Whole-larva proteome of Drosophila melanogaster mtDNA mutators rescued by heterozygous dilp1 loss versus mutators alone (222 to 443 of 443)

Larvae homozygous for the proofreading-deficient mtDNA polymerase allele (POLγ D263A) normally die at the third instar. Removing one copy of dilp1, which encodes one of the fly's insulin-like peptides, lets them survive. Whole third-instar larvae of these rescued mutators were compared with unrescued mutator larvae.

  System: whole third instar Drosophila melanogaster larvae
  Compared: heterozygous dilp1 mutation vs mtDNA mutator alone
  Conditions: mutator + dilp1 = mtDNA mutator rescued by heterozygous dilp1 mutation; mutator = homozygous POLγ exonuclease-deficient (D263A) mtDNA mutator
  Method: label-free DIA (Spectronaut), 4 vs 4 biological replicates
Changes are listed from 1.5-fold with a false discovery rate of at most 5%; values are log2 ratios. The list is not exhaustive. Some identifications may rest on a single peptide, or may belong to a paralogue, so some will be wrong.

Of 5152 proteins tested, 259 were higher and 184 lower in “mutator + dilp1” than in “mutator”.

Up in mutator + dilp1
  Cyp6a8 Cytochrome P450 6a8 [Q27593]  +1.0, 4/4 agree, q=0.01
  Smvt FI02923p [Q9V9U1]  +1.0, 4/4 agree, q=0.02
  CG1961 apyrase [Q9VZ33]  +1.0, 4/4 agree, q=0.04
  Dpit47 DNA polymerase interacting tetratricopeptide repeat-containing, protein of 47 kDa [A1Z6M6]  +1.0, 4/4 agree, q=0.03
  mRpL27 Large ribosomal subunit protein bL27m [Q86BM8]  +0.9, 4/4 agree, q=0.01
  Yqy SD10554p [Q9VWJ0]  +0.9, 4/4 agree, q=0.01
  Dmel\CG17292 GH01208p [Q7K3Z8]  +0.9, 4/4 agree, q=0.03
  Cyp4d14 Probable cytochrome P450 4d14 [O46051]  +0.9, 4/4 agree, q=0.03
  Vha100-4 V-type proton ATPase subunit a [Q9VE77]  +0.9, 4/4 agree, q=0.01
  Gabat (S)-3-amino-2-methylpropionate transaminase [Q9VW68]  +0.9, 4/4 agree, q=0.01
  Fatp1 long-chain-fatty-acid--CoA ligase [E1JHE4]  +0.9, 4/4 agree, q=0.01
  Dmel\CG4563 RE01528p [Q9W171]  +0.9, 4/4 agree, q=0.01
  Dmel\CG9498 FI04444p [Q9VMF0]  +0.9, 4/4 agree, q=0.01
  Cyp6a17 Probable cytochrome P450 6a17 [Q9V770]  +0.9, 4/4 agree, q=0.03
  Hpd 4-hydroxyphenylpyruvate dioxygenase [Q9VPF3]  +0.9, 4/4 agree, q=0.02
  sm Smooth, isoform O [A0A0B4K7B0]  +0.9, 4/4 agree, q=0.03
  Cyp6a23 Probable cytochrome P450 6a23 [Q9V771]  +0.9, 4/4 agree, q=0.02
  yuri Yuri gagarin, isoform D [Q8IP47]  +0.9, 4/4 agree, q=0.02
  Vha100-5 V-type proton ATPase subunit a [Q9VKF6]  +0.9, 4/4 agree, q=0.03
  Dmel\CG8927 Uncharacterized protein, isoform C [Q9VEY0]  +0.9, 4/4 agree, q=0.01
  Mdr50 ABC-type xenobiotic transporter [Q5BI62]  +0.9, 4/4 agree, q=0.03
  Cyp6a14 Probable cytochrome P450 6a14 [Q9V4U7]  +0.9, 4/4 agree, q=0.01
  Vha16-1 V-type proton ATPase 16 kDa proteolipid subunit c [P23380]  +0.9, 4/4 agree, q=0.02
  CG14818 UPF0184 protein CG14818 [O97420]  +0.9, 4/4 agree, q=0.03
  Acox1 Acyl-coenzyme A oxidase 1 [Q7KML2]  +0.9, 4/4 agree, q=0.01
  elm Ethanol sensitive with low memory, isoform A [Q9VNF9]  +0.9, 4/4 agree, q=0.02
  Dmel\CG5114 GM02567p [Q9VUI8]  +0.9, 4/4 agree, q=0.02
  PheRS-m Probable phenylalanine--tRNA ligase, mitochondrial [O16129]  +0.9, 4/4 agree, q=0.01
  Gcat 2-amino-3-ketobutyrate coenzyme A ligase, mitochondrial [Q9VTN9]  +0.9, 4/4 agree, q=0.01
  mRpL38 Large ribosomal subunit protein mL38 [Q9VY48]  +0.9, 4/4 agree, q=0.02
  mRpL47 Large ribosomal subunit protein uL29m [Q8T3V6]  +0.9, 4/4 agree, q=0.01
  Tdh L-threonine 3-dehydrogenase, mitochondrial [Q9VPE8]  +0.9, 4/4 agree, q=0.02
  Hacl 2-hydroxyacyl-CoA lyase [Q7K3B7]  +0.9, 4/4 agree, q=0.01
  Acox3 Acyl-coenzyme A oxidase [B7Z028]  +0.9, 4/4 agree, q=0.02
  CT15357 RE54577p [Q9W128]  +0.9, 4/4 agree, q=0.02
  tfc RE15268p [Q9W0I2]  +0.9, 4/4 agree, q=0.05
  Agpat4 1-Acylglycerol-3-phosphate O-acyltransferase 4, isoform A [Q9VV49]  +0.9, 4/4 agree, q=0.03
  ORMDL ORM1-like protein [Q9VP04]  +0.9, 4/4 agree, q=0.01
  Dmel\CG16749 RE08710p [Q9VHF7]  +0.8, 4/4 agree, q=0.04
  cg13227 Uncharacterized protein [A1Z8G3]  +0.8, 4/4 agree, q=0.02
  Dmel\CG8562 FI02848p [Q9VS66]  +0.8, 4/4 agree, q=0.04
  betaG IP10750p [Q1WWB7]  +0.8, 4/4 agree, q=0.03
  Dmel\CG33012 FXNA-like protease [A1Z8X9]  +0.8, 4/4 agree, q=0.03
  Dmel\CG2681 RING-type E3 ubiquitin transferase [Q9W4W4]  +0.8, 4/4 agree, q=0.03
  mRpL1 Large ribosomal subunit protein uL1m [Q9VHT5]  +0.8, 4/4 agree, q=0.02
  rho-4 Rhomboid-4 [Q9VYW6]  +0.8, 4/4 agree, q=0.01
  Dmel\CG13676 Uncharacterized protein, isoform B [M9PEQ6]  +0.8, 4/4 agree, q=0.05
  verm Vermiform, isoform I [E1JI40]  +0.8, 4/4 agree, q=0.02
  312 Mitochondrial assembly of ribosomal large subunit protein 1 [Q9W0F9]  +0.8, 4/4 agree, q=0.04
  Dmel\CG30373 GEO08456p1 [A1Z7B8]  +0.8, 4/4 agree, q=0.03
  Dmel\CG14300 GEO11304p1 [Q59DW1]  +0.8, 4/4 agree, q=0.03
  mRpL51 Large ribosomal subunit protein mL51 [Q9VLJ9]  +0.8, 4/4 agree, q=0.03
  Dmel\CG6330 GH09623p [Q9VBA0]  +0.8, 4/4 agree, q=0.03
  Dmel\CG14419 RH61722p [Q9W4V3]  +0.8, 4/4 agree, q=0.04
  Obp83g GEO07581p1 [Q8MZ07]  +0.8, 4/4 agree, q=0.04
  Dmel\CG17597 propanoyl-CoA C-acyltransferase [Q9VJ44]  +0.8, 4/4 agree, q=0.03
  Sord1 Sorbitol dehydrogenase [O97479]  +0.8, 4/4 agree, q=0.02
  CG15407 FI02831p [Q8IPZ9]  +0.8, 4/4 agree, q=0.04
  mRpL50 Large ribosomal subunit protein mL50 [Q9V3E3]  +0.8, 4/4 agree, q=0.04
  Dmel\CG12177 RE18811p [Q9VYA1]  +0.8, 4/4 agree, q=0.02
  sphe trypsin [Q9VXC8]  +0.8, 4/4 agree, q=0.04
  Cpr11A Cuticular protein 11A [Q9VYM5]  +0.8, 4/4 agree, q=0.04
  Dmel\CG11151 GEO07753p1 [Q9VY92]  +0.8, 4/4 agree, q=0.02
  Dmel\CG5946 NADH-cytochrome b5 reductase [Q4LDP7]  +0.8, 4/4 agree, q=0.02
  cni Protein cornichon [P49858]  +0.8, 4/4 agree, q=0.02
  PGRP-SA Peptidoglycan-recognition protein SA [Q9VYX7]  +0.8, 4/4 agree, q=0.03
  MCPH1 Microcephalin, isoform A [A1Z8Q7]  +0.8, 4/4 agree, q=0.02
  mRpL39 Large ribosomal subunit protein mL39 [Q9VUJ0]  +0.8, 4/4 agree, q=0.02
  Rdh1 NADP-retinol dehydrogenase [A1Z729]  +0.8, 4/4 agree, q=0.02
  Dmel\CG4186 Coiled-coil-helix-coiled-coil-helix domain-containing protein 7 [Q9VPC2]  +0.8, 4/4 agree, q=0.03
  CG15018 LP22879p [Q6NLM7]  +0.8, 4/4 agree, q=0.02
  Dmel\CG2540 glutathione-specific gamma-glutamylcyclotransferase [Q9VYK7]  +0.8, 4/4 agree, q=0.02
  mRpS26 Small ribosomal subunit protein mS26 [Q9VVN2]  +0.8, 4/4 agree, q=0.02
  Ugt49B1 UDP-glucuronosyltransferase [Q9W2J4]  +0.8, 4/4 agree, q=0.03
  CAH7 Carbonic anhydrase [Q9VH26]  +0.8, 4/4 agree, q=0.01
  CG9798 Elongation of very long chain fatty acids protein [Q95T98]  +0.8, 4/4 agree, q=0.01
  Dmel\CG34301 GEO11065p1 [Q6IKG0]  +0.7, 4/4 agree, q=0.01
  mRpL18 Large ribosomal subunit protein uL18m [Q7JVK1]  +0.7, 4/4 agree, q=0.02
  Dmel\CG2663 Uncharacterized protein, isoform A [Q8I099]  +0.7, 4/4 agree, q=0.03
  Bcat Branched-chain-amino-acid aminotransferase [Q9VYD5]  +0.7, 4/4 agree, q=0.03
  Dmel\CG9360 RH17287p [Q9VYU9]  +0.7, 4/4 agree, q=0.03
  Dmel\CG31140 Diacylglycerol kinase [A0A0B4K716]  +0.7, 4/4 agree, q=0.04
  Slimp Serine--tRNA synthetase-like protein Slimp [Q95T19]  +0.7, 4/4 agree, q=0.03
  ORY Occludin-Related Y [Q5LJN3]  +0.7, 4/4 agree, q=0.03
  Scp2 Calcium-binding protein [O16158]  +0.7, 4/4 agree, q=0.03
  UQCR-14 Cytochrome b-c1 complex subunit 7 [Q9VXI6]  +0.7, 4/4 agree, q=0.02
  Eip63F-1 Calcium-binding protein E63-1 [P48593]  +0.7, 4/4 agree, q=0.05
  speck Arylalkylamine N-acetyltransferase 1 [Q94521]  +0.7, 4/4 agree, q=0.03
  Ldsdh1 Short-chain dehydrogenase/reductase 3 [Q9W3K9]  +0.7, 4/4 agree, q=0.04
  CG17726 Protein arginine methyltransferase NDUFAF7 homolog, mitochondrial [Q9VGR2]  +0.7, 4/4 agree, q=0.02
  Srx Sulfiredoxin [M9MSF7]  +0.7, 4/4 agree, q=0.04
  fru Sex determination protein fruitless [Q8IN81]  +0.7, 4/4 agree, q=0.02
  CAH1 Carbonic anhydrase [Q9V396]  +0.7, 4/4 agree, q=0.02
  Dmel\CG17109 N-acyl-aliphatic-L-amino acid amidohydrolase [Q9VCR0]  +0.7, 4/4 agree, q=0.02
  Dmel\CG14130 IP06473p [Q9VTP1]  +0.7, 4/4 agree, q=0.04
  Acat1 Acetyl-CoA acetyltransferase 1, isoform A [Q9W3N9]  +0.7, 4/4 agree, q=0.03
  ND-13B NADH dehydrogenase (Ubiquinone) 13 kDa B subunit [Q9VTB4]  +0.7, 4/4 agree, q=0.04
  BcDNA:RE30174 CG16985 protein [Q9VZZ6]  +0.7, 4/4 agree, q=0.03
  sun Protein stunted [Q9VXN2]  +0.7, 4/4 agree, q=0.04
  Daao1 RE49860p [Q7JZB1]  +0.7, 4/4 agree, q=0.02
  Bcs1 Mitochondrial chaperone BCS1 [Q9VL22]  +0.7, 4/4 agree, q=0.02
  Dmel\CG31086 Uncharacterized protein, isoform A [Q9VBG7]  +0.7, 4/4 agree, q=0.04
  mRpS28 FI07234p [A1ZBA5]  +0.7, 4/4 agree, q=0.04
  Alg13 UDP-N-acetylglucosamine transferase subunit ALG13 [Q9VAP1]  +0.7, 4/4 agree, q=0.04
  Dmel\CG3868 Uncharacterized protein [Q9VUE4]  +0.7, 4/4 agree, q=0.02
  Dmel\CG13667 NADPH-dependent diflavin oxidoreductase 1 [Q9VSJ5]  +0.7, 4/4 agree, q=0.04
  CG7601 Dehydrogenase/reductase SDR family protein 7-like [Q9Y140]  +0.7, 4/4 agree, q=0.04
  Pebp1 LP12095p [Q9VD01]  +0.7, 4/4 agree, q=0.03
  Gclc Glutamate--cysteine ligase [Q9W3K5]  +0.7, 4/4 agree, q=0.03
  slf HL04814p [Q8SZK9]  +0.7, 4/4 agree, q=0.02
  Dmel\CG9921 RE16337p [Q9VXH4]  +0.7, 4/4 agree, q=0.02
  Nt5a 5'-nucleotidase domain-containing protein 1 [Q961B3]  +0.7, 4/4 agree, q=0.02
  PGRP-SB1 Peptidoglycan-recognition protein SB1 [Q70PY2]  +0.7, 4/4 agree, q=0.03
  RpS27A Ubiquitin-ribosomal protein eS31 fusion protein [P15357]  +0.7, 4/4 agree, q=0.05
  Dmel\CG11309 GH24315p [Q9VP52]  +0.7, 4/4 agree, q=0.01
  GatA Glutamyl-tRNA(Gln) amidotransferase subunit A, mitochondrial [Q9VE09]  +0.7, 4/4 agree, q=0.04
  Dmel\CG2841 EG:BACH48C10.5 protein [Q9W4Z1]  +0.6, 4/4 agree, q=0.03
  mRpL41 Large ribosomal subunit protein mL41 [Q7JZM8]  +0.6, 4/4 agree, q=0.02
  Cyt-b5 Cytochrome b5 [Q9V4N3]  +0.6, 4/4 agree, q=0.01
  mRpS30 GH05406p [Q9VXP3]  +0.6, 4/4 agree, q=0.02
  Jheh2 Epoxide hydrolase [Q7KB18]  +0.6, 4/4 agree, q=0.01
  EMC5 Membrane magnesium transporter [Q9VJ25]  +0.6, 4/4 agree, q=0.04
  CT16355 RE59088p [Q9VKX6]  +0.6, 4/4 agree, q=0.03
  mRpL37 Large ribosomal subunit protein mL37 [Q9VGW9]  +0.6, 4/4 agree, q=0.02
  ND-AGGG GEO11417p1 [Q7PL91]  +0.6, 4/4 agree, q=0.03
  mRpL44 Large ribosomal subunit protein mL44 [Q9VNC1]  +0.6, 4/4 agree, q=0.02
  Dmel\CG34165 HDC02560 [Q6IHH7]  +0.6, 4/4 agree, q=0.04
  mRpL20 Large ribosomal subunit protein bL20m [Q9VU36]  +0.6, 4/4 agree, q=0.02
  mRpS18A Large ribosomal subunit protein mL66 [Q9VHQ0]  +0.6, 4/4 agree, q=0.05
  Dmel\CG9701 Cytosolic beta-glucosidase [Q9VV98]  +0.6, 4/4 agree, q=0.04
  Bckdha 2-oxoisovalerate dehydrogenase subunit alpha [Q9VHB8]  +0.6, 4/4 agree, q=0.02
  SmydA-1 GH11294p [Q7K561]  +0.6, 4/4 agree, q=0.04
  ScpX Sterol carrier protein 2 [Q9VJ43]  +0.6, 4/4 agree, q=0.02
  CT34370 LD29159p [Q9VR55]  +0.6, 4/4 agree, q=0.04
  mRpL14 Large ribosomal subunit protein uL14m [Q9W4Z2]  +0.6, 4/4 agree, q=0.02
  Cbs Cystathionine beta-synthase [Q9VRD9]  +0.6, 4/4 agree, q=0.04
  su(r) Dihydropyrimidine dehydrogenase [NADP(+)] [Q9W374]  +0.6, 4/4 agree, q=0.01
  Dmel\CG4984 FI05907p1 [A1ZAY4]  +0.6, 4/4 agree, q=0.03
  Mfe2 Peroxisomal multifunctional enzyme type 2 [Q9VXJ0]  +0.6, 4/4 agree, q=0.03
  GH07925p Short/branched chain specific acyl-CoA dehydrogenase, mitochondrial [Q9VVU1]  +0.6, 4/4 agree, q=0.03
  CG1161 Uncharacterized protein CG1161 [Q9VNA4]  +0.6, 4/4 agree, q=0.03
  Dmel\CG10550 Uncharacterized protein, isoform B [Q9VBS7]  +0.6, 4/4 agree, q=0.03
  mRpL40 Large ribosomal subunit protein mL40 [Q9VGP7]  +0.6, 4/4 agree, q=0.02
  Fatp3 Very long-chain fatty acid transport protein [Q8SXR7]  +0.6, 4/4 agree, q=0.03
  Asph Aspartyl beta-hydroxylase, isoform L [A0A0B4KFS5]  +0.6, 4/4 agree, q=0.04
  RpLP2 Large ribosomal subunit protein P2 [P05389]  +0.6, 4/4 agree, q=0.02
  ND-B15 NADH dehydrogenase [ubiquinone] 1 beta subcomplex subunit 4 [Q6IDF5]  +0.6, 4/4 agree, q=0.03

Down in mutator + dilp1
  vir-1 GH02216p [Q8SXD5]  -0.8, 4/4 agree, q=0.03
  mfas MIP15217p [D3DMM4]  -0.8, 4/4 agree, q=0.02
  Sap-r BcDNA.GH08312 [Q9Y125]  -0.8, 4/4 agree, q=0.03
  CG1672 Phospholipase A2 [Q7JX94]  -0.8, 4/4 agree, q=0.04
  Acph-1 acid phosphatase [Q8I0P9]  -0.7, 4/4 agree, q=0.01
  Vps2 RH72336p [Q9VBI3]  -0.7, 4/4 agree, q=0.01
  cib Ciboulot, isoform A [O97428]  -0.7, 4/4 agree, q=0.02
  pod1 Coronin [Q9W3W1]  -0.7, 4/4 agree, q=0.01
  cathD Cathepsin D [Q7K485]  -0.7, 4/4 agree, q=0.03
  Non2 LD45195p [Q9VZY0]  -0.7, 4/4 agree, q=0.02
  Dmel\CG7523 Transmembrane protein 192 [Q9VEH2]  -0.7, 4/4 agree, q=0.02
  Tig Tiggrin [Q9VMD9]  -0.7, 4/4 agree, q=0.03
  Ote Otefin [P20240]  -0.7, 4/4 agree, q=0.02
  Dmel\CG8586 Phenoloxidase-activating factor 2 [A1Z7H7]  -0.7, 4/4 agree, q=0.01
  Ccp84Ae Ccp84Ae [O97062]  -0.7, 4/4 agree, q=0.03
  Naglu Alpha-N-acetylglucosaminidase [Q9VLL5]  -0.7, 4/4 agree, q=0.03
  regucalcin Regucalcin [Q76NR6]  -0.7, 4/4 agree, q=0.02
  rump FI21236p1 [Q9VHC7]  -0.7, 4/4 agree, q=0.01
  Dmel\CG34417 Uncharacterized protein, isoform C [A8JV02]  -0.7, 4/4 agree, q=0.04
  Swip-1 EF-hand domain-containing protein D2 homolog [Q9VJ26]  -0.7, 4/4 agree, q=0.01
  Cpr64Ab Cuticular protein 64Ab [Q9VZG1]  -0.7, 4/4 agree, q=0.02
  BG:DS01759.2 Uncharacterized protein, isoform A [Q9V3Y7]  -0.7, 4/4 agree, q=0.04
  Dbp80 DEAD-box helicase Dbp80 [O61305]  -0.7, 4/4 agree, q=0.01
  RPA2 CG9273 protein [Q9VIH1]  -0.7, 4/4 agree, q=0.02
  dpy Dumpy, isoform Q [M9PB30]  -0.7, 4/4 agree, q=0.04
  Dmel\CG10098 LD30995p [Q9VI64]  -0.7, 4/4 agree, q=0.02
  Muc11A Mucin 11A [X2JBD0]  -0.7, 4/4 agree, q=0.03
  Dmel\CG5854 LD23561p [Q9VCF8]  -0.7, 4/4 agree, q=0.04
  ced-6 PTB domain-containing adapter protein ced-6 [Q7JUY7]  -0.7, 4/4 agree, q=0.04
  Vta1 Vacuolar protein sorting-associated protein VTA1 homolog [Q9W0B3]  -0.7, 4/4 agree, q=0.01
  bchs Blue cheese [Q9VML2]  -0.7, 4/4 agree, q=0.02
  SC35 LD32469p [Q9V3T8]  -0.7, 4/4 agree, q=0.02
  p115 General vesicular transport factor p115 [Q9W3N6]  -0.7, 4/4 agree, q=0.02
  bero UPAR/Ly6 domain-containing protein bero [Q9VII1]  -0.7, 4/4 agree, q=0.02
  Dmel\CG6310 AT03632p [Q8T4C9]  -0.7, 4/4 agree, q=0.03
  PH4alphaSG1 procollagen-proline 4-dioxygenase [Q9VA63]  -0.6, 4/4 agree, q=0.02
  Dmel\CG15425 IP08114p [Q9VQX8]  -0.6, 4/4 agree, q=0.02
  SP1029 Aminopeptidase [Q0KI00]  -0.6, 4/4 agree, q=0.03
  Dmel\CG1236 Glyoxylate reductase/hydroxypyruvate reductase [Q8I725]  -0.6, 4/4 agree, q=0.03
  Uch Ubiquitin carboxyl-terminal hydrolase [P35122]  -0.6, 4/4 agree, q=0.01
  GstO1 Glutathione S transferase O1 [Q9VSL6]  -0.6, 4/4 agree, q=0.01
  Dmel\CG5080 LD34147p [Q7K3E2]  -0.6, 4/4 agree, q=0.05
  fon Fondue, isoform B [Q9VIX7]  -0.6, 4/4 agree, q=0.05
  Cpr78Ca Cuticular protein 78Ca [Q9VP56]  -0.6, 4/4 agree, q=0.03
  RhoGAPp190 Rho GTPase-activating protein 190 [Q9VX32]  -0.6, 4/4 agree, q=0.04
  Dmel\CG1572 LD04844p [Q9VYX8]  -0.6, 4/4 agree, q=0.02
  Liprin-beta AT31531p [Q9VU88]  -0.6, 4/4 agree, q=0.04
  Idgf1 Chitinase-like protein Idgf1 [Q8MM24]  -0.6, 4/4 agree, q=0.02
  Urm1 Ubiquitin-related modifier 1 homolog [Q7KU86]  -0.6, 4/4 agree, q=0.03
  Prip Prip, isoform A [A1Z8L8]  -0.6, 4/4 agree, q=0.02
  Rpn10 26S proteasome non-ATPase regulatory subunit 4 [P55035]  -0.6, 4/4 agree, q=0.03
  LanB1 Laminin subunit beta-1 [P11046]  -0.6, 4/4 agree, q=0.01
  Stt3A Dolichyl-diphosphooligosaccharide--protein glycosyltransferase subunit STT3A [Q9VRE0]  -0.6, 4/4 agree, q=0.02
  Strip AT25231p [Q8IRD5]  -0.6, 4/4 agree, q=0.05
  Eip63E cyclin-dependent kinase [M9PE01]  -0.6, 4/4 agree, q=0.04
  l(2)k04810 lysozyme [Q7JYZ0]  -0.6, 4/4 agree, q=0.05
  Lamtor4 Ragulator complex protein LAMTOR4 homolog [Q9VZL6]  -0.6, 4/4 agree, q=0.01
  AnxB10 Annexin B10 [P22465]  -0.6, 4/4 agree, q=0.03
  Spn88Ea Serine protease inhibitor 88Ea [Q9VFC2]  -0.6, 4/4 agree, q=0.04
  LanB2 Laminin subunit gamma-1 [P15215]  -0.6, 4/4 agree, q=0.01
  Gel Gelsolin [Q07171]  -0.6, 4/4 agree, q=0.01
  Tmtc1 Protein O-mannosyl-transferase Tmtc1 [Q9VQE9]  -0.6, 4/4 agree, q=0.05
  qkr58E-3 QKR58E-3 [O44434]  -0.6, 4/4 agree, q=0.03
  BEST:GH09055 Zinc carboxypeptidase A 1 [Q7JVX3]  -0.6, 4/4 agree, q=0.03
  Lamtor5 Late endosomal/lysosomal adaptor and MAPK and MTOR activator 5 [O96824]  -0.6, 4/4 agree, q=0.03
  Dmel\CG9135 CG9135 protein [Q9VMI5]  -0.6, 4/4 agree, q=0.04
  GstE1 GH14654p [Q7KK90]  -0.6, 4/4 agree, q=0.01
  Rpn6 26S proteasome non-ATPase regulatory subunit 11 [Q7KLV9]  -0.6, 4/4 agree, q=0.02
  Irc GH11385p [Q9VEP8]  -0.6, 4/4 agree, q=0.03
  Dmel\CG6409 GH07049p [Q9VTC3]  -0.6, 4/4 agree, q=0.05
  Dmel\CG15445 LD38858p [Q9VRF3]  -0.6, 4/4 agree, q=0.03
  Cpr100A Cuticular protein 100A [Q9VA32]  -0.6, 4/4 agree, q=0.02
  Ref1 LD24793p [Q9V3E7]  -0.6, 4/4 agree, q=0.02
  Khc-73 Kinesin heavy chain 73, isoform E [A0A0B4KFR5]  -0.6, 4/4 agree, q=0.02
  Nepl21 Neprilysin-like 21 [Q9Y136]  -0.6, 4/4 agree, q=0.03